Mus musculus MICAL-like protein 2 (Micall2) [Q3TN34]

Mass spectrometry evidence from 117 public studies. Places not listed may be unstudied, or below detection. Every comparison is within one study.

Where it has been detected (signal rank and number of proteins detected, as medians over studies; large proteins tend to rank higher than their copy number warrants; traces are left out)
- ML-1 cells; #400 of 7000 (1 study)
- LM3 cells; #630 of 5800 (1 study)
- mammary tumor cells; #620 of 2700 (1 study)
- podocytes; #1100 of 7400 (1 study)
- B16-F10 cells; #1300 of 7400 (1 study)
- MPC3 cells; #900 of 2500 (1 study)
- liver endothelial cells; #1200 of 4100 (1 study)
- CGR8 cells; #1500 of 6000 (1 study)
- liver sinusoidal endothelial cells; #1600 of 6500 (1 study)
- lung fibroblasts; #1800 of 7100 (1 study)
- E0771 cells; #1700 of 6000 (1 study)
- colon epithelium (Mus musculus with Citrobacter rodentium); #1800 of 6300 (1 study)
- colon epithelial cells; #1900 of 6800 (3 studies, 1200 to 2000)
- NIH-3T3 cells; #1800 of 5700 (5 studies, 1400 to 4700)
- Ba/F3 cells; #1800 of 5700 (1 study)
- kidney medullary cells; #1600 of 4200 (1 study)
- blood progenitor cells; #2300 of 8300 (1 study)
- fibroblasts; #2200 of 6400 (2 studies, 1700 to 2800)
- LLC cells; #2100 of 5500 (1 study)
- bEnd.3 cells; #2100 of 5300 (2 studies, 1900 to 2300)
- reticulocytes; #1300 of 2000 (1 study)
- glomeruli; #2900 of 9700 (1 study)
- Hepa 1-6 cells; #2600 of 7800 (1 study)
- kidney glomerulus; #2800 of 8800 (1 study)
- primary myoblasts; #2400 of 6000 (1 study)
- embryonic fibroblasts; #2700 of 6700 (15 studies, middle half 2100 to 3100)
- calvarial osteoblasts; #2400 of 4800 (1 study)
- tenocytes; #2900 of 6200 (1 study)
- Pfa1 cells; #2400 of 4100 (1 study)
- immortalized bone marrow-derived macrophages; #2500 of 4400 (1 study)
- Hoxb8-derived macrophages; #2800 of 5100 (2 studies, 2300 to 3200)
- MEF cells; #2800 of 5100 (1 study)
- CLU177 cells; #2500 of 4100 (1 study)
- muscle stem cells; #3300 of 6900 (1 study)
- spleen; #3600 of 8100 (7 studies, 2000 to 5100)
- splenic red pulp macrophages; #3200 of 6400 (1 study)
- femur; #3300 of 6200 (1 study)
- CD8+ T cells; #3700 of 7700 (2 studies, 2200 to 5300)
- cancer-associated fibroblasts; #3200 of 5500 (1 study)
- bone marrow-derived macrophages; #3500 of 6300 (5 studies, 1900 to 5200)
- J774A.1 cells; #3400 of 5900 (1 study)
- BV-2 cells; #3700 of 7100 (2 studies)
- intestine; #3900 of 7800 (2 studies, 3600 to 4200)
- pancreatic cancer organoids; #3200 of 5100 (1 study)
- iKras PDAC cells; #3200 of 5100 (1 study)
- glomerulus; #3500 of 6200 (2 studies, 3400 to 3700)
- forearm bone; #3600 of 6400 (1 study)
- pelvis; #3500 of 6100 (1 study)
- small cell lung cancer cells; #3500 of 5700 (1 study)
- pericytes; #3300 of 5000 (1 study)
- dorsal root ganglion; #4400 of 8800 (2 studies, 3900 to 5000)
- C2C12 cells; #4000 of 7200 (1 study)
- MH22a cells; #3900 of 6300 (1 study)
- BMA3.1A7 cells; #3700 of 5500 (1 study)
- stomach; #4400 of 7700 (1 study)
- intestinal epithelial cells; #4300 of 7300 (1 study)
- sciatic nerve; #4400 of 7000 (3 studies, 4200 to 4400)
- colon; #5100 of 8800 (3 studies, 3700 to 6300)
- brain; #5600 of 9100 (2 studies, 4900 to 6300)
- liver; #5400 of 8500 (2 studies, 4500 to 6400)
- large intestine; #5100 of 7300 (1 study)
- cortical neurons; #5600 of 8600 (1 study)
- visceral adipose tissue; #5800 of 8700 (1 study)
- subcutaneous adipose tissue; #5900 of 8700 (1 study)
- kidney; #7000 of 11000 (1 study)

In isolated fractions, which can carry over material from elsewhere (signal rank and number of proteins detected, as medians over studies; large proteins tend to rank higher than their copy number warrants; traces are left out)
- brain endothelial cells, extracellular vesicles; #230 of 4900 (1 study)
- E0771 LM2 cells, plasma membrane; #800 of 3300 (1 study)

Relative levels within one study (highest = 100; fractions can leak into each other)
- BV-2 cells 100, cultured microglia 21
- fractions of 4T1 cells: small extracellular vesicles 100, large extracellular vesicles 87, blebbisomes 67, motile vesicles 47, down to 2800 g pellet 47

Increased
- decellularized extracellular matrix of colon from mice; DSS colitis day 38 vs healthy: 2.1× (n=5)
- decellularized extracellular matrix of colon from mice; DSS colitis day 80 vs healthy: 2.6× (n=5)
- EpCAM+ colonic epithelial cells sorted from distal colon of C57BL/6 mice; wild-type C. rodentium-attached cells (6 dpi) vs uninfected: 1.3× (n=3)
- EpCAM+ colonic epithelial cells sorted from distal colon of C57BL/6 mice; C. rodentium-attached vs non-attached cells, wild-type infection at 6 dpi: 1.4× (n=3)
- medium conditioned for 24 h by gonadal white adipose tissue adipocytes from high-fat-diet-fed mice; medium from Atg7 knockout adipocytes vs medium from wild type adipocytes, both on high-fat diet: 2.1× (n=4)
- immortalized adult-derived mouse microglial (IMG) cells; LPS (24 h) vs untreated, in wild type cells: 3.3× (n=3)
- immortalized adult-derived mouse microglial (IMG) cells; LPS (24 h) vs untreated, in Kdm5b knockout cells: 2.7× (n=3)
- immortalized bone-marrow-derived macrophages from mice; Pam3CSK4 (100 ng/mL, 6 h) vs untreated: 2.2× (n=3)
- immortalized bone-marrow-derived macrophages from mice; extracellular Kdo2-lipid A (1 ng/mL, 24 h) vs untreated: 2.6× (n=3)
- immortalized bone-marrow-derived macrophages from mice; transfected Kdo2-lipid A (1 ng/mL, 24 h) vs untreated: 2.1× (n=3)
- immortalized bone-marrow-derived macrophages from mice; Pam3CSK4 priming then transfected Kdo2-lipid A vs untreated: 2.8× (n=3)
- immortalized bone-marrow-derived macrophages from mice; Pam3CSK4 priming then transfected lipid IVa vs untreated: 2.1× (n=3)
- liver of mice; CDAHFD vs regular chow: 1.6× (n=6)
- livers of adult female mice after 24 h fasting; hepatocyte Tsc1 knockout vs wild type: 1.8× (n=4)
- livers of adult female mice after 24 h fasting; hepatocyte Tsc1 knockout with RagA GTP vs wild type: 2.2× (n=4)
- mouse macrophages in culture; Neisseria OMVs (50 µg/mL, 24 h) vs PBS: 2.9× (n=3)
- macrophages differentiated in culture from mouse Hoxb8 progenitors with M-CSF; LPS (100 ng/ml, 24 h) vs untrained: 1.6× (n=4)
- cultured primary mouse mast cells; IL-4 vs untreated: 2× (n=4)
- cultured primary mouse mast cells; IgE and IL-4 vs untreated: 1.6× (n=4)
- cultured primary mouse mast cells; IgE and IL-33 vs untreated: 1.5× (n=4)
- cultured primary mouse mast cells; IL-4 and IL-33 vs untreated: 2.6× (n=4)
- cultured primary mouse mast cells; IgE, IL-4 and IL-33 vs untreated: 1.6× (n=4)
- mouse RAW264.7 macrophage cell line; IFN-γ and LPS (24 h) vs untreated: 8× (n=3, technical repeats)
- sorted blood reticulocytes of mice; Maea conditional knockout vs wild type: 1.3× (n=3)
- sorted blood reticulocytes of mice; Ube2h conditional knockout vs wild type: 1.5× (n=3)
- sorted blood reticulocytes of mice; Ube2h conditional knockout (Vav1-Cre) vs wild type: 1.8× (n=3)
- sorted blood reticulocytes of mice; Maea conditional knockout (Vav1-Cre) vs wild type: 1.9× (n=2)

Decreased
- cultured dorsal root ganglion explants of adult wild-type mice; oxaliplatin (50 uM, 48 h) vs vehicle: 1.6× (n=4)
- mouse embryonic fibroblasts and early iPSC colonies during reprogramming with Yamanaka factors; CYLD-deficient vs wild-type, day 3 of reprogramming: 1.6× (n=3)
- mouse embryonic fibroblasts and early iPSC colonies during reprogramming with Yamanaka factors; CYLD-deficient vs wild-type, day 4 of reprogramming: 1.7× (n=3)
- mouse embryonic fibroblasts and early iPSC colonies during reprogramming with Yamanaka factors; day 3 vs day 0 of reprogramming, wild-type: 2.2× (n=3)
- mouse embryonic fibroblasts and early iPSC colonies during reprogramming with Yamanaka factors; day 3 vs day 0 of reprogramming, CYLD-deficient: 3.4× (n=3)
- immortalized mouse embryonic fibroblasts; Clpp knockout plus Lonp1 knockdown vs control: quantified only in control (n=3)
- immortalized mouse embryonic fibroblasts; Lonp1 siRNA knockdown vs non-targeting siRNA, both in Clpp knockout cells: quantified only in CLPP KO (n=3)
- immortalized bone-marrow-derived macrophages from mice; extracellular lipid IVa vs extracellular Kdo2-lipid A (1 ng/mL, 24 h): 1.8× (n=3)
- mouse embryonic fibroblast (MEF) cells; osmotic stress (sucrose 450 mosm/L, 24 h) vs control medium, both mock transfected: 1.9× (n=5)
- mouse embryonic fibroblast (MEF) cells; osmotic stress (sucrose 450 mosm/L, 24 h) vs control medium, both Bpgm knockdown: 2× (n=5)
- mouse MH22a hepatoma cells; tirapazamine-resistant subline (kept in 5 µM tirapazamine) vs parental line: 1.4× (n=3)
- mouse prostate cancer MPC3 cells; RNF185 shRNA knockdown vs empty pLKO vector control: 2.1× (n=3)
- spleen of C57BL/6J mice; 4 weeks vs 1 week of age: 1.6× (n=10)

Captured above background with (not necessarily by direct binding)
- streptavidin pull-downs of biotinylated proteins from cortex of adult mice with astrocyte-specific AAV expression; astrocyte TurboID pull-down vs tdTomato control pull-down, both LPS-injected: 5.3× (n=3)
- anti-GR ChIP pull-downs from mouse embryonic fibroblasts; anti-GR pull-down vs IgG pull-down, in wild-type cells: quantified only in wild-type GR (n=3)
- streptavidin pull-downs of biotinylated proteins from mouse im-PSC-C2 pancreatic fibroblasts; BirA*-ILK proximity labelling vs BirA* control: 3× (n=3)
- streptavidin pull-downs of biotinylated proteins from mouse im-PSC-C2 pancreatic fibroblasts; BirA*-LPP proximity labelling vs BirA* alone: 14× (n=3)
- streptavidin pull-downs of biotinylated proteins from mouse im-PSC-C2 pancreatic fibroblasts; BirA*-PDLIM5 proximity labelling vs BirA* control: 110× (n=3)
- streptavidin pull-downs of biotinylated proteins from mouse im-PSC-C2 pancreatic fibroblasts; BirA*-palladin proximity labelling vs BirA* control: 110× (n=3); this study has 4 more such comparisons
- streptavidin pull-downs of TurboID-biotinylated proteins from mouse N2a neuroblastoma cells stably expressing TurboID, labelled with 50 µM biotin for 30 min; BIN1 isoform 1-TurboID vs cytosolic TurboID proximity labeling: 3.5× (n=3)

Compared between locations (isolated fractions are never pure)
- extracellular vesicles from mouse 4T1 breast cancer cells; MoVes vs small EVs: 1.9× lower (n=3)
- extracellular vesicles from mouse 4T1 breast cancer cells; MoVes vs large EVs: 2.1× lower (n=3)
- Mus musculus; cTECs vs mTECs: 1.5× lower (n=3)
- Mus musculus; dorsal spinal cord vs dorsal root ganglia: quantified only in DRG (n=6)

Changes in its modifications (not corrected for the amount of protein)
- S123 phosphorylation (Q3TN34): quiescent primary lung fibroblasts from mice, grown to confluence in culture; 32 °C vs 37 °C, both in 350 mOsm/l medium: 1.7× higher (n=2)
- S125 phosphorylation (Q3TN34): mouse Ba/F3 cells expressing FLT3-ITD with the insertion in the juxtamembrane domain; quizartinib (24 h) vs untreated: 1.6× higher (n=4)
- S125 phosphorylation (Q3TN34): quiescent primary lung fibroblasts from mice, grown to confluence in culture; 32 °C vs 37 °C, both in 350 mOsm/l medium: 1.6× higher (n=2)
- S143 phosphorylation (Q3TN34): mouse 3T3-L1 adipocytes differentiated in culture; chronic insulin vs untreated, both insulin-stimulated: 1.7× higher (n=4)
- S143 phosphorylation (Q3TN34): mouse 3T3-L1 adipocytes differentiated in culture; dexamethasone vs untreated, both insulin-stimulated: 1.9× lower (n=4)
- S143 phosphorylation (Q3TN34): mouse 3T3-L1 adipocytes differentiated in culture; TNF vs untreated, both insulin-stimulated: 3.4× higher (n=4)
- S143 phosphorylation (Q3TN34): mouse 3T3-L1 adipocytes differentiated in culture; dexamethasone vs untreated, both unstimulated: 2.1× lower (n=4)
- S143 phosphorylation (Q3TN34): mouse 3T3-L1 adipocytes differentiated in culture; TNF vs untreated, both unstimulated: 3.6× higher (n=4)
- S143 phosphorylation (Q3TN34): mouse Ba/F3 pro-B cells expressing JAK2; EPO vs untreated, wild-type JAK2: 1.5× lower (n=4)
- S143 phosphorylation (Q3TN34): mouse Ba/F3 pro-B cells expressing JAK2; ruxolitinib and EPO vs EPO alone, wild-type JAK2: 1.9× higher (n=4)
- S143 phosphorylation (Q3TN34): mouse NIH3T3 cell clones stably expressing human Erk1; BVD-523 vs no inhibitor, Erk1 R84S, day 3: 1.9× lower (n=3)
- S150 phosphorylation (Q3TN34): mouse 3T3-L1 adipocytes differentiated in culture; chronic insulin vs untreated, both insulin-stimulated: 1.9× higher (n=4)
- S150 phosphorylation (Q3TN34): mouse 3T3-L1 adipocytes differentiated in culture; dexamethasone vs untreated, both insulin-stimulated: 2.8× lower (n=4)
- S150 phosphorylation (Q3TN34): mouse 3T3-L1 adipocytes differentiated in culture; TNF vs untreated, both insulin-stimulated: 3.6× higher (n=4)
- S150 phosphorylation (Q3TN34): mouse 3T3-L1 adipocytes differentiated in culture; dexamethasone vs untreated, both unstimulated: 2.9× lower (n=4)
- S150 phosphorylation (Q3TN34): mouse 3T3-L1 adipocytes differentiated in culture; TNF vs untreated, both unstimulated: 3.4× higher (n=4)
- S150 phosphorylation (Q3TN34): ULK1/ULK2 double knockout mouse embryonic fibroblasts; HBSS starvation (1 h) vs fed DMEM, in ULK1-re-expressing cells: 2.2× higher (n=5)
- S150 phosphorylation (Q3TN34): quiescent primary lung fibroblasts from mice, grown to confluence in culture; 32 °C vs 37 °C, both in 350 mOsm/l medium: 1.7× higher (n=2)
- S153 phosphorylation (Q3TN34): mouse Ba/F3 pro-B cells expressing JAK2; ruxolitinib and EPO vs EPO alone, wild-type JAK2: 2× lower (n=4)
- S153 phosphorylation (Q3TN34): mouse NIH3T3 cell clones stably expressing human Erk1; day 3 vs day 1 after plating, wild-type Erk1: 2.6× lower (n=3)
- S153 phosphorylation (Q3TN34): mouse NIH3T3 cell clones stably expressing human Erk1; day 3 vs day 1 after plating, Erk1 R84H: 3.8× lower (n=3)
- S153 phosphorylation (Q3TN34): mouse NIH3T3 cell clones stably expressing human Erk1; day 3 vs day 1 after plating, Erk1 R84S: 2.5× lower (n=3)
- S249 phosphorylation (Q3TN34): mouse NMuMG mammary epithelial cells stably expressing the indicated construct; Fgfr2 lacking exon 18 overexpression vs GFP: 3.1× higher (n=4)
- S249 phosphorylation (Q3TN34): mouse NMuMG mammary epithelial cells stably expressing the indicated construct; Fgfr2 lacking exon 18 vs full-length Fgfr2: 2× higher (n=4)
- S249 phosphorylation (Q3TN34): mouse NMuMG mammary epithelial cells stably expressing the indicated construct; Fgfr2 lacking exon 18 fused to Bicc1 vs full-length Fgfr2 fused to Bicc1: 1.8× higher (n=3)
- S553 phosphorylation (Q3TN34): ULK1/ULK2 double knockout mouse embryonic fibroblasts; HBSS starvation (1 h) vs fed DMEM, in ULK1-re-expressing cells: 1.6× higher (n=5)
- S553 phosphorylation (Q3TN34): ULK1/ULK2 double knockout mouse embryonic fibroblasts; human ULK1 re-expression vs vector control, both starved in HBSS: 11× higher (n=5)
- S655 phosphorylation (Q3TN34): mouse 3T3-L1 adipocytes differentiated in culture; chronic insulin vs untreated, both insulin-stimulated: 1.8× higher (n=4)
- S655 phosphorylation (Q3TN34): mouse 3T3-L1 adipocytes differentiated in culture; dexamethasone vs untreated, both unstimulated: 1.7× lower (n=4)
- S655 phosphorylation (Q3TN34): quiescent primary lung fibroblasts from mice, grown to confluence in culture; 450 mOsm/l medium vs 350 mOsm/l control, both at 37 °C: 1.7× lower (n=2)
- S655 phosphorylation (Q3TN34): mouse NIH3T3 cell clones stably expressing human Erk1; day 3 vs day 1 after plating, Erk1 R84H: 7.3× lower (n=3)
- S655 phosphorylation (Q3TN34): mouse NIH3T3 cell clones stably expressing human Erk1; BVD-523 vs no inhibitor, Erk1 R84S, day 3: 3.5× lower (n=3)
- S655 phosphorylation (Q3TN34): mouse NMuMG mammary epithelial cells stably expressing the indicated construct; Fgfr2 lacking exon 18 overexpression vs GFP: 1.6× higher (n=4)
- S657 phosphorylation (Q3TN34): mouse 3T3-L1 adipocytes differentiated in culture; chronic insulin vs untreated, both insulin-stimulated: 1.8× higher (n=4)
- S657 phosphorylation (Q3TN34): mouse 3T3-L1 adipocytes differentiated in culture; dexamethasone vs untreated, both unstimulated: 1.7× lower (n=4)
- S657 phosphorylation (Q3TN34): ULK1/ULK2 double knockout mouse embryonic fibroblasts; HBSS starvation (1 h) vs fed DMEM, in ULK1-re-expressing cells: 1.8× higher (n=5)
- S659 phosphorylation (Q3TN34): mouse 3T3-L1 adipocytes differentiated in culture; TNF vs untreated, both insulin-stimulated: 4× higher (n=4)
- S659 phosphorylation (Q3TN34): mouse Ba/F3 pro-B cells expressing JAK2; EPO vs untreated, wild-type JAK2: 2.5× lower (n=4)
- S659 phosphorylation (Q3TN34): mouse Ba/F3 pro-B cells expressing JAK2; ruxolitinib and EPO vs EPO alone, wild-type JAK2: 2.2× higher (n=4)
- S659 phosphorylation (Q3TN34): ULK1/ULK2 double knockout mouse embryonic fibroblasts; HBSS starvation (1 h) vs fed DMEM, in ULK1-re-expressing cells: 2.1× higher (n=5)
- S766 phosphorylation (Q3TN34): mouse 3T3-L1 adipocytes differentiated in culture; chronic insulin vs untreated, both insulin-stimulated: 1.9× higher (n=4)
- S766 phosphorylation (Q3TN34): mouse 3T3-L1 adipocytes differentiated in culture; dexamethasone vs untreated, both insulin-stimulated: 3.5× lower (n=4)
- S766 phosphorylation (Q3TN34): mouse 3T3-L1 adipocytes differentiated in culture; TNF vs untreated, both insulin-stimulated: 3.2× higher (n=4)
- S766 phosphorylation (Q3TN34): mouse 3T3-L1 adipocytes differentiated in culture; TNF vs untreated, both unstimulated: 3.9× higher (n=4)
- S766 phosphorylation (Q3TN34): quiescent primary lung fibroblasts from mice, grown to confluence in culture; 32 °C vs 37 °C, both in 350 mOsm/l medium: 1.5× higher (n=2)
- S766 phosphorylation (Q3TN34): mouse NMuMG mammary epithelial cells stably expressing the indicated construct; Fgfr2 lacking exon 18 overexpression vs GFP: 2.2× higher (n=4)
- S766 phosphorylation (Q3TN34): mouse NMuMG mammary epithelial cells stably expressing the indicated construct; Fgfr2 lacking exon 18 vs full-length Fgfr2: 1.8× higher (n=4)
- S766 and/or S768 phosphorylation (Q3TN34): mouse Ba/F3 pro-B cells expressing JAK2; JAK2 V617F vs wild-type JAK2, both untreated: 2.3× higher (n=4)
- S768 phosphorylation (Q3TN34): mouse 3T3-L1 adipocytes differentiated in culture; chronic insulin vs untreated, both insulin-stimulated: 1.8× higher (n=4)
- S768 phosphorylation (Q3TN34): mouse 3T3-L1 adipocytes differentiated in culture; dexamethasone vs untreated, both insulin-stimulated: 2.6× lower (n=4)
- S768 phosphorylation (Q3TN34): mouse 3T3-L1 adipocytes differentiated in culture; TNF vs untreated, both insulin-stimulated: 2.9× higher (n=4)
- S768 phosphorylation (Q3TN34): mouse 3T3-L1 adipocytes differentiated in culture; TNF vs untreated, both unstimulated: 4× higher (n=4)
- S768 phosphorylation (Q3TN34): mouse NMuMG mammary epithelial cells stably expressing the indicated construct; Fgfr2 lacking exon 18 overexpression vs GFP: 2× higher (n=4)
- S832 phosphorylation (Q3TN34): ULK1/ULK2 double knockout mouse embryonic fibroblasts; HBSS starvation (1 h) vs fed DMEM, in ULK1-re-expressing cells: 2.2× lower (n=5)
- S832 phosphorylation (Q3TN34): mouse NIH3T3 cell clones stably expressing human Erk1; BVD-523 vs no inhibitor, Erk1 R84S, day 3: 2.8× lower (n=3)
- S936 phosphorylation (Q3TN34): quiescent primary lung fibroblasts from mice, grown to confluence in culture; 32 °C vs 37 °C, both in 350 mOsm/l medium: 1.6× lower (n=2)
- T147 phosphorylation (Q3TN34): ULK1/ULK2 double knockout mouse embryonic fibroblasts; HBSS starvation (1 h) vs fed DMEM, in ULK1-re-expressing cells: 2.2× higher (n=5)
- T831 phosphorylation (Q3TN34): mouse Ba/F3 pro-B cells expressing JAK2; JAK2 V617F vs wild-type JAK2, both untreated: 1.6× higher (n=4)
- T831 phosphorylation (Q3TN34): mouse Ba/F3 pro-B cells expressing JAK2 V617F; Ybx1 shRNA knockdown vs non-targeting shRNA: 1.8× lower (n=4)
- T831 phosphorylation (Q3TN34): ULK1/ULK2 double knockout mouse embryonic fibroblasts; HBSS starvation (1 h) vs fed DMEM, in ULK1-re-expressing cells: 3.3× lower (n=5)
- Y840 phosphotyrosine (Q3TN34): mouse NMuMG mammary epithelial cells stably expressing the indicated construct; Fgfr2 lacking exon 18 vs full-length Fgfr2: 1.9× higher (n=3)